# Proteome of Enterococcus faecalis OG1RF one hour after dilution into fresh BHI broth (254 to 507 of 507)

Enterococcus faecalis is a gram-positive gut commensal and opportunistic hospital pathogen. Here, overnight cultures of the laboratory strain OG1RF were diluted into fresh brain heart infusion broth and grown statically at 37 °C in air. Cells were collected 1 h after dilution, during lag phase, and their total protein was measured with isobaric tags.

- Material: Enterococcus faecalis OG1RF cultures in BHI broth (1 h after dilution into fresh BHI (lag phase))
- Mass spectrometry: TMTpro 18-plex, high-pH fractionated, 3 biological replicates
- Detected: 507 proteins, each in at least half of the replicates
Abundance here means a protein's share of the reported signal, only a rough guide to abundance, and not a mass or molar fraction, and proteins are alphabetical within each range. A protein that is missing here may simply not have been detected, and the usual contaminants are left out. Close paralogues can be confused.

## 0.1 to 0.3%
Symbol	Accession	Protein
cmk	lcl	(d)CMP kinase
cutC	lcl	copper homeostasis protein CutC
cydC	lcl	thiol reductant ABC exporter subunit CydC
cydD	lcl	thiol reductant ABC exporter subunit CydD
dltD	lcl	D-alanyl-lipoteichoic acid biosynthesis protein DltD
dnaX	lcl	DNA polymerase III subunit gamma/tau
dusB	lcl	tRNA dihydrouridine synthase DusB
efrA	lcl	multidrug efflux ABC transporter subunit EfrA
purK	lcl	5-(carboxyamino)imidazole ribonucleotide synthase
purR	lcl	pur operon repressor
rbfA	lcl	30S ribosome-binding factor RbfA
rfbA	lcl	glucose-1-phosphate thymidylyltransferase RfbA
rlmN	lcl	23S rRNA (adenine(2503)-C(2))-methyltransferase RlmN
rnz	lcl	ribonuclease Z
rpsS	lcl	30S ribosomal protein S19
rpsU	lcl	30S ribosomal protein S21
spxA	lcl	transcriptional regulator SpxA
topA	lcl	type I DNA topoisomerase
udk	lcl	uridine kinase
zapA	lcl	cell division protein ZapA

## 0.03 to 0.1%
Gene	Accession	Protein name
acpP	lcl	acyl carrier protein
addA	lcl	helicase-exonuclease AddAB subunit AddA
adhP	lcl	alcohol dehydrogenase AdhP
alr	lcl	alanine racemase
amaP	lcl	alkaline shock response membrane anchor protein AmaP
argR	lcl	arginine repressor
aroE	lcl	shikimate dehydrogenase
atpF	lcl	F0F1 ATP synthase subunit B
bgsA	lcl	cell wall glycolipid biosynthesis glucosyltransferase BgsA
bgsB	lcl	cell wall glycolipid biosynthesis glucosyltransferase BgsB
budA	lcl	acetolactate decarboxylase
camE	lcl	plasmid sex pheromone cAM373 precursor
cbpA	lcl	cyclic di-AMP binding protein CbpA
cdaA	lcl	diadenylate cyclase CdaA
citD	lcl	citrate lyase acyl carrier protein
citX	lcl	citrate lyase holo-
coaA	lcl	type I pantothenate kinase
coaB	lcl	phosphopantothenate--cysteine ligase
coaC	lcl	phosphopantothenoylcysteine decarboxylase
coaD	lcl	pantetheine-phosphate adenylyltransferase
coaE	lcl	dephospho-CoA kinase
dapA	lcl	4-hydroxy-tetrahydrodipicolinate synthase
dapB	lcl	4-hydroxy-tetrahydrodipicolinate reductase
dapD	lcl	2,3,4,5-tetrahydropyridine-2,6-dicarboxylate N-acetyltransferase
dapF	lcl	diaminopimelate epimerase
def	lcl	peptide deformylase
deoD	lcl	purine-nucleoside phosphorylase
dfr	lcl	trimethoprim-sensitive dihydrofolate reductase
dnaB	lcl	replicative DNA helicase
dnaE	lcl	DNA polymerase III subunit alpha
dnaG	lcl	DNA primase
dnaI	lcl	primosomal protein DnaI
efbA	lcl	fibronectin-binding protein EfbA
efrB	lcl	multidrug efflux ABC transporter subunit EfrB
elrR	lcl	Rgg family transcriptional regulator ElrR
erfC	lcl	multidrug ABC transporter ATP-binding protein/permease ErfC
fabK	lcl	enoyl-
fni	lcl	type 2 isopentenyl-diphosphate Delta-isomerase
folE	lcl	GTP cyclohydrolase I FolE
folK	lcl	2-amino-4-hydroxy-6-hydroxymethyldihydropteridine diphosphokinase
ftsX	lcl	permease-like cell division protein FtsX
galE	lcl	UDP-glucose 4-epimerase GalE
gatC	lcl	Asp-tRNA(Asn)/Glu-tRNA(Gln) amidotransferase subunit GatC
gelE	lcl	M4 family metallopeptidase coccolysin
gmk	lcl	guanylate kinase
gor	lcl	glutathione-disulfide reductase
guaD	lcl	guanine deaminase
hemW	lcl	radical SAM family heme chaperone HemW
hflX	lcl	
holA	lcl	DNA polymerase III subunit delta
holB	lcl	DNA polymerase III subunit delta'
hpt	lcl	hypoxanthine phosphoribosyltransferase
hrcA	lcl	heat-inducible transcriptional repressor HrcA
hslV	lcl	HslU--HslV peptidase proteolytic subunit
infA	lcl	translation initiation factor IF-1
ireB	lcl	regulatory phosphoprotein IreB
ispE	lcl	4-(cytidine 5'-diphospho)-2-C-methyl-D-erythritol kinase
jag	lcl	RNA-binding cell elongation regulator Jag/EloR
lacD	lcl	tagatose-bisphosphate aldolase
lexA	lcl	transcriptional repressor LexA
lsa(A)	lcl	ABC-F type ribosomal protection protein Lsa(A)
lysA	lcl	diaminopimelate decarboxylase
map	lcl	type I methionyl aminopeptidase
menD	lcl	2-succinyl-5-enolpyruvyl-6-hydroxy-3-cyclohexene-1-carboxylic-acid synthase
mgsA	lcl	methylglyoxal synthase
mltG	lcl	endolytic transglycosylase MltG
mprF	lcl	bifunctional lysylphosphatidylglycerol flippase/synthetase MprF
mreC	lcl	rod shape-determining protein MreC
msrA	lcl	peptide-methionine (S)-S-oxide reductase MsrA
msrB	lcl	peptide-methionine (R)-S-oxide reductase MsrB
mutL	lcl	DNA mismatch repair endonuclease MutL
mutM	lcl	DNA-formamidopyrimidine glycosylase
mutY	lcl	A/G-specific adenine glycosylase
mvaD	lcl	diphosphomevalonate decarboxylase
nagB	lcl	glucosamine-6-phosphate deaminase
ndk	lcl	nucleoside-diphosphate kinase
nrdI	lcl	class Ib ribonucleoside-diphosphate reductase assembly flavoprotein NrdI
nrdR	lcl	transcriptional regulator NrdR
opp1C	lcl	oligopeptide ABC transporter permease Opp1C
opp2D	lcl	oligopeptide ABC transporter ATP-binding protein Opp2D
opp2F	lcl	oligopeptide ABC transporter ATP-binding protein Opp2F
pcp	lcl	pyroglutamyl-peptidase I
prfB	lcl	peptide chain release factor 2
priA	lcl	primosomal protein N'
prmA	lcl	50S ribosomal protein L11 methyltransferase
prmC	lcl	peptide chain release factor N(5)-glutamine methyltransferase
proB	lcl	glutamate 5-kinase
pth	lcl	aminoacyl-tRNA hydrolase
pyrF	lcl	orotidine-5'-phosphate decarboxylase
racE	lcl	glutamate racemase
radA	lcl	DNA repair protein RadA
rbsK	lcl	ribokinase
recG	lcl	ATP-dependent DNA helicase RecG
recJ	lcl	single-stranded-DNA-specific exonuclease RecJ
recO	lcl	DNA repair protein RecO
recR	lcl	recombination mediator RecR
recX	lcl	recombination regulator RecX
rfbD	lcl	dTDP-4-dehydrorhamnose reductase
rho	lcl	transcription termination factor Rho
ribF	lcl	riboflavin biosynthesis protein RibF
rimM	lcl	ribosome maturation factor RimM
rimP	lcl	ribosome maturation factor RimP
rlmB	lcl	23S rRNA (guanosine(2251)-2'-O)-methyltransferase RlmB
rlmH	lcl	23S rRNA (pseudouridine(1915)-N(3))-methyltransferase RlmH
rnc	lcl	ribonuclease III
rnhC	lcl	ribonuclease HIII
rnmV	lcl	ribonuclease M5
rplX	lcl	50S ribosomal protein L24
rpmF	lcl	50S ribosomal protein L32
rpmG	lcl	50S ribosomal protein L33
rpmJ	lcl	50S ribosomal protein L36
rpoE	lcl	DNA-directed RNA polymerase subunit delta
rpoN	lcl	RNA polymerase factor sigma-54
rpoZ	lcl	DNA-directed RNA polymerase subunit omega
rsfS	lcl	ribosome silencing factor
rsmA	lcl	16S rRNA (adenine(1518)-N(6)/adenine(1519)-N(6))-dimethyltransferase RsmA
rsmB	lcl	16S rRNA (cytosine(967)-C(5))-methyltransferase RsmB
rsmD	lcl	16S rRNA (guanine(966)-N(2))-methyltransferase RsmD
rsmG	lcl	16S rRNA (guanine(527)-N(7))-methyltransferase RsmG
rsmH	lcl	16S rRNA (cytosine(1402)-N(4))-methyltransferase RsmH
rsmI	lcl	16S rRNA (cytidine(1402)-2'-O)-methyltransferase
ruvB	lcl	Holliday junction branch migration DNA helicase RuvB
ruvX	lcl	Holliday junction resolvase RuvX
scpB	lcl	SMC-Scp complex subunit ScpB
secY	lcl	preprotein translocase subunit SecY
tagD	lcl	glycerol-3-phosphate cytidylyltransferase
tgt	lcl	tRNA guanosine(34) transglycosylase Tgt
thiD	lcl	bifunctional hydroxymethylpyrimidine kinase/phosphomethylpyrimidine kinase
thrB	lcl	homoserine kinase
tilS	lcl	tRNA lysidine(34) synthetase TilS
tmk	lcl	dTMP kinase
tpx	lcl	thiol peroxidase
treP	lcl	PTS system trehalose-specific EIIBC component
treR	lcl	trehalose operon repressor
trmB	lcl	tRNA (guanosine(46)-N7)-methyltransferase TrmB
trmD	lcl	tRNA (guanosine(37)-N1)-methyltransferase TrmD
trmL	lcl	tRNA (uridine(34)/cytosine(34)/5-carboxymethylaminomethyluridine(34)-2'-O)-methyltransferase TrmL
truA	lcl	tRNA pseudouridine(38-40) synthase TruA
truB	lcl	tRNA pseudouridine(55) synthase TruB
tsaB	lcl	tRNA (adenosine(37)-N6)-threonylcarbamoyltransferase complex dimerization subunit type 1 TsaB
tsaD	lcl	tRNA (adenosine(37)-N6)-threonylcarbamoyltransferase complex transferase subunit TsaD
tsaE	lcl	tRNA (adenosine(37)-N6)-threonylcarbamoyltransferase complex ATPase subunit type 1 TsaE
ugpC	lcl	sn-glycerol-3-phosphate ABC transporter ATP-binding protein UgpC
walK	lcl	cell wall metabolism sensor histidine kinase WalK
wecB	lcl	UDP-N-acetylglucosamine 2-epimerase (non-hydrolyzing)
whiA	lcl	DNA-binding protein WhiA
xseA	lcl	exodeoxyribonuclease VII large subunit
yajC	lcl	preprotein translocase subunit YajC
ybaK	lcl	Cys-tRNA(Pro) deacylase
ybeY	lcl	rRNA maturation RNase YbeY
yhbY	lcl	ribosome assembly RNA-binding protein YhbY
yihA	lcl	ribosome biogenesis GTP-binding protein YihA/YsxC
ylqF	lcl	ribosome biogenesis GTPase YlqF

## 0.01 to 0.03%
Gene	Protein id	Protein
add	lcl	adenosine deaminase
aroD	lcl	type I 3-dehydroquinate dehydratase
aspD	lcl	aspartate 4-decarboxylase
atpB	lcl	F0F1 ATP synthase subunit A
atpE	lcl	ATP synthase F0 subunit C
bph	lcl	biofilm phosphatase Bph
cas9	lcl	type II CRISPR RNA-guided endonuclease Cas9
cbpB	lcl	cyclic-di-AMP-binding protein CbpB
citC	lcl	
citG	lcl	triphosphoribosyl-dephospho-CoA synthase CitG
cydB	lcl	cytochrome d ubiquinol oxidase subunit II
dhaM	lcl	dihydroxyacetone kinase phosphoryl donor subunit DhaM
dtd	lcl	D-aminoacyl-tRNA deacylase
ebpA	lcl	endocarditis and biofilm-associated pilus tip protein EbpA
entV	lcl	enterococcin EntV
erfD	lcl	multidrug ABC transporter ATP-binding protein/permease ErfD
fdrA	lcl	acyl-CoA synthetase FdrA
folB	lcl	dihydroneopterin aldolase
folP	lcl	dihydropteroate synthase
fsrA	lcl	response regulator FsrA
genR	lcl	MurR/RpiR family transcriptional regulator
glpO	lcl	type 1 glycerol-3-phosphate oxidase
gst	lcl	DinB family glutathione transferase
ispF	lcl	2-C-methyl-D-erythritol 2,4-cyclodiphosphate synthase
kduI	lcl	5-dehydro-4-deoxy-D-glucuronate isomerase
mgtE	lcl	magnesium transporter
miaA	lcl	tRNA (adenosine(37)-N6)-dimethylallyltransferase MiaA
mraZ	lcl	division/cell wall cluster transcriptional repressor MraZ
mscL	lcl	large conductance mechanosensitive channel protein MscL
murQ	lcl	N-acetylmuramic acid 6-phosphate etherase
mvk	lcl	mevalonate kinase
nfsA	lcl	oxygen-insensitive NADPH nitroreductase
nrdG	lcl	anaerobic ribonucleoside-triphosphate reductase activating protein
nth	lcl	endonuclease III
opp1B	lcl	oligopeptide ABC transporter permease Opp1B
ppdK	lcl	pyruvate, phosphate dikinase
psiE	lcl	phosphate-starvation-inducible protein PsiE
pstA	lcl	phosphate ABC transporter permease PstA
pstC	lcl	phosphate ABC transporter permease subunit PstC
queG	lcl	tRNA epoxyqueuosine(34) reductase QueG
rbsD	lcl	D-ribose pyranase
recQ	lcl	DNA helicase RecQ
recU	lcl	Holliday junction resolvase RecU
rnpA	lcl	ribonuclease P protein component
rpe	lcl	ribulose-phosphate 3-epimerase
rsgA	lcl	ribosome small subunit-dependent GTPase A
ruvA	lcl	Holliday junction branch migration protein RuvA
sdaAA	lcl	L-serine ammonia-lyase, iron-sulfur-dependent, subunit alpha
smpB	lcl	SsrA-binding protein SmpB
tadA	lcl	tRNA adenosine(34) deaminase TadA
trpX	lcl	tryptophan ABC transporter substrate-binding protein
tyrP	lcl	tyrosine-tyramine antiporter
xerC	lcl	tyrosine recombinase XerC
xerD	lcl	site-specific tyrosine recombinase XerD
ygjK	lcl	alpha-glucosidase

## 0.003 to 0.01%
Gene name	Accession	Description
bopD	lcl	LacI family transcriptional regulator BopD
brnQ	lcl	branched-chain amino acid transport system II carrier protein
fsrC	lcl	sensor histidine kinase FsrC
ftsL	lcl	cell division protein FtsL
galM	lcl	galactose-1-epimerase
glpK	lcl	glycerol kinase GlpK
larE	lcl	ATP-dependent sacrificial sulfur transferase LarE
lgt	lcl	prolipoprotein diacylglyceryl transferase
lspA	lcl	signal peptidase II
macP	lcl	cell wall synthase accessory phosphoprotein MacP
menC	lcl	o-succinylbenzoate synthase
nhaC	lcl	Na+/H+ antiporter NhaC
opp2B	lcl	oligopeptide ABC transporter permease Opp2B
pgsA	lcl	CDP-diacylglycerol--glycerol-3-phosphate 3-phosphatidyltransferase
pheA	lcl	prephenate dehydratase
plsY	lcl	glycerol-3-phosphate 1-O-acyltransferase PlsY
recF	lcl	DNA replication/repair protein RecF
rimI	lcl	ribosomal protein S18-alanine N-acetyltransferase
rpsN	lcl	30S ribosomal protein S14
sdaAB	lcl	L-serine ammonia-lyase, iron-sulfur-dependent subunit beta
sprE	lcl	serine proteinase SprE
sylA	lcl	transcriptional regulator SylA
vanR	lcl	VanR-ABDEGLN family response regulator transcription factor
yaaA	lcl	S4 domain-containing protein YaaA
yidC	lcl	membrane protein insertase YidC

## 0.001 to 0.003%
Gene	Protein id	Name
thiE	lcl	thiamine phosphate synthase